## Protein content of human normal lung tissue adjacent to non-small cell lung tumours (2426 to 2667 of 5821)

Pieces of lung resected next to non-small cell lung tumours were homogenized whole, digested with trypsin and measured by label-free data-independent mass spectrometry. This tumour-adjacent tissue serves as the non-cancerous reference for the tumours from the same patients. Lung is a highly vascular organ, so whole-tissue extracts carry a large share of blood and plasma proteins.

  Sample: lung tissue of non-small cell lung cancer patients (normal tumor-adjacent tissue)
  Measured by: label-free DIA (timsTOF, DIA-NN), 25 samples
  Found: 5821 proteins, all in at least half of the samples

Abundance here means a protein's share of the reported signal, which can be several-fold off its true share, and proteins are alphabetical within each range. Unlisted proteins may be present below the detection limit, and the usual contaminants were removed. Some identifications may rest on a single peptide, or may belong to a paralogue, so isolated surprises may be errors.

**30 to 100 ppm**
gene	protein name
AASS	Alpha-aminoadipic semialdehyde synthase, mitochondrial
ABCA8	ABC-type organic anion transporter ABCA8
ACAP2	Arf-GAP with coiled-coil, ANK repeat and PH domain-containing protein 2
ACSF2	Medium-chain acyl-CoA ligase ACSF2, mitochondrial
ACSL3	Fatty acid CoA ligase Acsl3
ACSS1	Acetyl-coenzyme A synthetase 2-like, mitochondrial
ACTL6A	Actin-like protein 6A
AGA	N(4)-(beta-N-acetylglucosaminyl)-L-asparaginase
AGL	Glycogen debranching enzyme
AGO3/AGO2/AGO1	Protein argonaute-3
AGPAT1	1-acyl-sn-glycerol-3-phosphate acyltransferase alpha
ALG11	GDP-Man:Man(3)GlcNAc(2)-PP-Dol alpha-1,2-mannosyltransferase
ALOX15B	Polyunsaturated fatty acid lipoxygenase ALOX15B
ANXA8/ANXA8L1	Annexin A8
AP3D1	AP-3 complex subunit delta-1
APIP	Methylthioribulose-1-phosphate dehydratase
APOBR	Apolipoprotein B receptor
APOL1	Apolipoprotein L1
ARHGAP4	Rho GTPase-activating protein 4
ARHGEF7	Rho guanine nucleotide exchange factor 7
ARL2	ADP-ribosylation factor-like protein 2
ARMT1	Damage-control phosphatase ARMT1
ASMTL	Probable bifunctional dTTP/UTP pyrophosphatase/methyltransferase protein
ATAD3A	ATPase family AAA domain-containing protein 3A
ATOX1	Copper transport protein ATOX1
ATP13A1	Endoplasmic reticulum transmembrane helix translocase
ATP2A3	Sarcoplasmic/endoplasmic reticulum calcium ATPase 3
ATP6V0A1	V-type proton ATPase 116 kDa subunit a 1
BAG3	BAG family molecular chaperone regulator 3
BCL2L13	Bcl-2-like protein 13
C4BPB	C4b-binding protein beta chain
CACNA2D2	Voltage-dependent calcium channel subunit alpha-2/delta-2
CBFB	Core-binding factor subunit beta
CCAR1	Cell division cycle and apoptosis regulator protein 1
CCDC124	Coiled-coil domain-containing protein 124
CCDC93	Coiled-coil domain-containing protein 93
CELF1	CUGBP Elav-like family member 1
CEPT1	Choline/ethanolaminephosphotransferase 1
CETN2	Centrin-2
CHD3/CHD4	Chromodomain-helicase-DNA-binding protein 3
CHD4	Chromodomain-helicase-DNA-binding protein 4
CHMP4B	Charged multivesicular body protein 4b
CLEC14A	C-type lectin domain family 14 member A
CLPP	ATP-dependent Clp protease proteolytic subunit, mitochondrial
CMA1	Chymase
COLEC12	Collectin-12
CPB2	Carboxypeptidase B2
CPN1	Carboxypeptidase N catalytic chain
CPSF7	Cleavage and polyadenylation specificity factor subunit 7
CSRP3	Cysteine and glycine-rich protein 3
CUL2	Cullin-2
CUL4A/CUL4B	Cullin-4A
DAB2	Disabled homolog 2
DAG1	Dystroglycan 1
DCTN4	Dynactin subunit 4
DFFA	DNA fragmentation factor subunit alpha
DHRS1	Dehydrogenase/reductase SDR family member 1
DHRS7B	Dehydrogenase/reductase SDR family member 7B
DNAJA1	DnaJ homolog subfamily A member 1
DPY30	Protein dpy-30 homolog
DUSP23	Dual specificity protein phosphatase 23
DUT	Deoxyuridine 5'-triphosphate nucleotidohydrolase, mitochondrial
EIF2B3	Translation initiation factor eIF2B subunit gamma
EIF4G3/EIF4G1	Eukaryotic translation initiation factor 4 gamma 3
EIF5B	Eukaryotic translation initiation factor 5B
EPB41L3	Band 4.1-like protein 3
ERAP2	Endoplasmic reticulum aminopeptidase 2
ERO1B/ERO1A	ERO1-like protein beta
ESAM	Endothelial cell-selective adhesion molecule
EXOC1	Exocyst complex component 1
F10	Coagulation factor X
FAF2	FAS-associated factor 2
FCN1	Ficolin-1
FGL2	Fibroleukin
FHL3	Four and a half LIM domains protein 3
FHOD1	FH1/FH2 domain-containing protein 1
FKBP10	Peptidyl-prolyl cis-trans isomerase FKBP10
FKBP8	Peptidyl-prolyl cis-trans isomerase FKBP8
GALT	Galactose-1-phosphate uridylyltransferase
GGH	Gamma-glutamyl hydrolase
GGT5	Glutathione hydrolase 5 proenzyme
GIMAP8	GTPase IMAP family member 8
GOLPH3	Golgi phosphoprotein 3
GRSF1	G-rich sequence factor 1
GSDMD	Gasdermin-D
GSTM1/GSTM2/GSTM4	Glutathione S-transferase Mu 1
GUCY1B1	Guanylate cyclase soluble subunit beta-1
HBQ1	Hemoglobin subunit theta-1
HDGFL2	Hepatoma-derived growth factor-related protein 2
HDHD2	Haloacid dehalogenase-like hydrolase domain-containing protein 2
HIP1	Huntingtin-interacting protein 1
HLA-DMB	HLA class II histocompatibility antigen, DM beta chain
HLA-F	HLA class I histocompatibility antigen, alpha chain F
HPGD	15-hydroxyprostaglandin dehydrogenase [NAD(+)]
HS1BP3	HCLS1-binding protein 3
HSD17B8	(3R)-3-hydroxyacyl-CoA dehydrogenase
HSPA12A	Heat shock 70 kDa protein 12A
HSPH1	Heat shock protein 105 kDa
IBA57	Iron-sulfur cluster assembly factor IBA57, mitochondrial
IFIT2	Interferon-induced protein with tetratricopeptide repeats 2
IGHV3-64D	Immunoglobulin heavy variable 3-64D
IGHV5-51/IGHV5-10-1	Immunoglobulin heavy variable 5-51
IK	Protein Red
IL33	Interleukin-33
ISG15	Ubiquitin-like protein ISG15
ITGAM	Integrin alpha-M
ITIH5	Inter-alpha-trypsin inhibitor heavy chain H5
KIF13B	Kinesin-like protein KIF13B
LMAN2L	VIP36-like protein
LMF2	Lipase maturation factor 2
LYPLAL1	Lysophospholipase-like protein 1
LYVE1	Lymphatic vessel endothelial hyaluronic acid receptor 1
LZTFL1	Leucine zipper transcription factor-like protein 1
MACROD1	ADP-ribose glycohydrolase MACROD1
MAPK13	Mitogen-activated protein kinase 13
MAPK14	Mitogen-activated protein kinase 14
MAPK9	Mitogen-activated protein kinase 9
MATN2	Matrilin-2
MCU	Calcium uniporter protein, mitochondrial
MFAP5	Microfibrillar-associated protein 5
MIEN1	Migration and invasion enhancer 1
MIX23	Protein MIX23
MYO18A	Unconventional myosin-XVIIIa
NAAA	N-acylethanolamine-hydrolyzing acid amidase
NAGA	Alpha-N-acetylgalactosaminidase
NAPG	Gamma-soluble NSF attachment protein
NCOA5	Nuclear receptor coactivator 5
NDRG3	Protein NDRG3
NDUFA7	NADH dehydrogenase [ubiquinone] 1 alpha subcomplex subunit 7
NDUFA8	NADH dehydrogenase [ubiquinone] 1 alpha subcomplex subunit 8
NDUFB6	NADH dehydrogenase [ubiquinone] 1 beta subcomplex subunit 6
NEBL	Nebulette
NIF3L1	NIF3-like protein 1
NMI	N-myc-interactor
NMT2/NMT1	Glycylpeptide N-tetradecanoyltransferase 2
NPLOC4	Nuclear protein localization protein 4 homolog
NPNT	Nephronectin
NQO1	NAD(P)H dehydrogenase [quinone] 1
NT5C2	Cytosolic purine 5'-nucleotidase
NUBP1	Cytosolic Fe-S cluster assembly factor NUBP1
NUDCD2	NudC domain-containing protein 2
NUDT16	U8 snoRNA-decapping enzyme
NUMB	Protein numb homolog
NUP62	Nuclear pore glycoprotein p62
NUP98	Nuclear pore complex protein Nup98-Nup96
ORMDL2/ORMDL1	ORM1-like protein 2
OSBP	Oxysterol-binding protein 1
P2RX4	P2X purinoceptor 4
PARP4	Protein mono-ADP-ribosyltransferase PARP4
PCOLCE	Procollagen C-endopeptidase enhancer 1
PCYT2	Ethanolamine-phosphate cytidylyltransferase
PEX14	Peroxisomal membrane protein PEX14
PFAS	Phosphoribosylformylglycinamidine synthase
PHYHD1	Phytanoyl-CoA dioxygenase domain-containing protein 1
PIP4K2A	Phosphatidylinositol 5-phosphate 4-kinase type-2 alpha
PIP4K2C	Phosphatidylinositol 5-phosphate 4-kinase type-2 gamma
PITRM1	Presequence protease, mitochondrial
PKP3	Plakophilin-3
PLA2G2A	Phospholipase A2, membrane associated
PLCD1	1-phosphatidylinositol 4,5-bisphosphate phosphodiesterase delta-1
PLEK	Pleckstrin
PLEKHF2	Pleckstrin homology domain-containing family F member 2
PLOD3	Multifunctional procollagen lysine hydroxylase and glycosyltransferase LH3
PLTP	Phospholipid transfer protein
PPID	Peptidyl-prolyl cis-trans isomerase D
PPM1G	Protein phosphatase 1G
PPP2R5C/PPP2R5D	Serine/threonine-protein phosphatase 2A 56 kDa regulatory subunit gamma isoform
PRPF31	U4/U6 small nuclear ribonucleoprotein Prp31
PTBP2	Polypyrimidine tract-binding protein 2
PTER	N-acetyltaurine hydrolase
PTGES2	Prostaglandin E synthase 2
PTGFRN	Prostaglandin F2 receptor negative regulator
PTGS1	Prostaglandin G/H synthase 1
PTP4A1	Protein tyrosine phosphatase type IVA 1
PTPRA	Receptor-type tyrosine-protein phosphatase alpha
RAB13	Ras-related protein Rab-13
RAB3GAP2	Rab3 GTPase-activating protein non-catalytic subunit
RAB4A/RAB4B	Ras-related protein Rab-4A
RAB4B	Ras-related protein Rab-4B
RABL3	Rab-like protein 3
RABL6	Rab-like protein 6
RAD21	Double-strand-break repair protein rad21 homolog
RANBP2	E3 SUMO-protein ligase RanBP2
RBBP7	Histone-binding protein RBBP7
RBPMS	RNA-binding protein with multiple splicing
RECK	Reversion-inducing cysteine-rich protein with Kazal motifs
RENBP	N-acylglucosamine 2-epimerase
RETSAT	All-trans-retinol 13,14-reductase
RHOT1	Mitochondrial Rho GTPase 1
RIC8A	Chaperone Ric-8A
RIDA	2-iminobutanoate/2-iminopropanoate deaminase
RNASET2	Ribonuclease T2
RPS6KA1	Ribosomal protein S6 kinase alpha-1
RUSF1	RUS family member 1
SEC24D	Protein transport protein Sec24D
SEC63	Translocation protein SEC63 homolog
SEPTIN4	Septin-4
SH3BP1	SH3 domain-binding protein 1
SH3KBP1	SH3 domain-containing kinase-binding protein 1
SLC25A13	Electrogenic aspartate/glutamate antiporter SLC25A13, mitochondrial
SLC30A7	Zinc transporter 7
SLC35B2	Adenosine 3'-phospho 5'-phosphosulfate transporter 1
SLFN5	Schlafen family member 5
SNAP29	Synaptosomal-associated protein 29
SNRPC	U1 small nuclear ribonucleoprotein C
SP100	Nuclear autoantigen Sp-100
SPARC	SPARC
SRSF11	Serine/arginine-rich splicing factor 11
STRIP1	Striatin-interacting protein 1
STX11	Syntaxin-11
SYNE2	Nesprin-2
SYNPO	Synaptopodin
THBD	Thrombomodulin
TIAL1	Nucleolysin TIAR
TIMM10	Mitochondrial import inner membrane translocase subunit Tim10
TMED1	Transmembrane emp24 domain-containing protein 1
TMEM30A	Cell cycle control protein 50A
TMOD1	Tropomodulin-1
TNFSF13	Tumor necrosis factor ligand superfamily member 13
TOP2B	DNA topoisomerase 2-beta
TOR1AIP2	Torsin-1A-interacting protein 2
TPMT	Thiopurine S-methyltransferase
TRADD	Tumor necrosis factor receptor type 1-associated DEATH domain protein
TRAPPC4	Trafficking protein particle complex subunit 4
TSNAX	Translin-associated protein X
TUBG1	Tubulin gamma-1 chain
TWF1	Twinfilin-1
UBE2L6	Ubiquitin/ISG15-conjugating enzyme E2 L6
UBE2Z	Ubiquitin-conjugating enzyme E2 Z
UNC45A	Protein unc-45 homolog A
UPF1	Regulator of nonsense transcripts 1
UROD	Uroporphyrinogen decarboxylase
USP15	Ubiquitin carboxyl-terminal hydrolase 15
USP9X	Ubiquitin carboxyl-terminal hydrolase 9X
VAMP7	Vesicle-associated membrane protein 7
VPS13C	Intermembrane lipid transfer protein VPS13C
VPS16	Vacuolar protein sorting-associated protein 16 homolog
VPS36	Vacuolar protein-sorting-associated protein 36
WAS	Actin nucleation-promoting factor WAS
WASHC5	WASH complex subunit 5
XRN2	5'-3' exoribonuclease 2
YTHDF3/YTHDF1/YTHDF2	YTH domain-containing family protein 3